# Mus musculus N4bp2l1 (NEDD4-binding protein 2-like 1)

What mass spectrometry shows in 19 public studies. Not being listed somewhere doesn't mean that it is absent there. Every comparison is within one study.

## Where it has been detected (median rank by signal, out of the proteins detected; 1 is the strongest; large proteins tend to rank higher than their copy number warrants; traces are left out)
* naive CD4+ T cells  #3000 of 4500 (1 study)
* RAW264.7 cells  #4200 of 6200 (1 study)
* liver  #4400 of 6400 (8 studies, middle half 3900 to 4600)
* CD4+ T cells  #4800 of 7500 (2 studies, 4600 to 5000)

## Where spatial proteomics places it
* nucleus  liver

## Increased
* bone marrow-derived macrophages differentiated in vitro with M-CSF from C57BL/6J mice | LPS plus dexamethasone vs LPS alone (24 h) | 1.7× (n=4)
* in vitro activated cytotoxic T lymphocytes from mouse, maintained in IL-2 | Usp30 knockout vs wild type, IL-2 maintained | 3× (n=4)
* in vitro activated cytotoxic T lymphocytes from mouse, maintained in IL-2 | Usp30 knockout vs wild type, both restimulated with anti-CD3 for 4.5 h | 3× (n=4)
* in vitro activated cytotoxic T lymphocytes from mouse, maintained in IL-2 | Usp30 knockout vs wild type, both restimulated with anti-CD3 for 4.5 h plus cycloheximide | 1.9× (n=4)
* liver of male C57BL/6 mice | NPLC0393 vs no NPLC0393, both with CCl4 | 1.3× (n=3)
* RAW264.7-Dox-Cas9 mouse macrophage cells with Cas9 induced by doxycycline | Psmb7 knockout vs ROSA control knockout, both stimulated with LPS | 1.6× (n=3)

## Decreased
* primary B cells from mouse lymph nodes | activated vs naive | quantified only in Naive (n=3)
* B cells purified from lymph nodes of adult C57BL/6 mice | anti-IgM (40 h) vs naive | 3.5× (n=3)
* B cells purified from lymph nodes of adult C57BL/6 mice | anti-IgM + anti-CD40 (40 h) vs naive | 3.4× (n=3)
* B cells purified from lymph nodes of adult C57BL/6 mice | anti-IgM + anti-CD40 + IL-4 (40 h) vs naive | 9.4× (n=3)
* B cells purified from lymph nodes of adult C57BL/6 mice | anti-IgM + IL-4 (40 h) vs naive | 7.4× (n=3)
* bone marrow-derived macrophages differentiated in vitro with M-CSF from C57BL/6J mice | LPS (10 ng/ml, 24 h) vs untreated | 1.6× (n=4)
* primary CD4+ T cells from mice transduced with an empty vector | CD3/CD28 activation for 24 h vs non-stimulated, empty vector | 1.8× (n=4)
* primary CD4+ T cells from mice transduced with an empty vector | CD3/CD28 activation for 48 h vs non-stimulated, empty vector | 2.2× (n=4)
* cytoplasmic fraction of livers from 3-month-old C57BL/6 mice | hepatocyte-specific Atg7 knockout vs control | 3.1×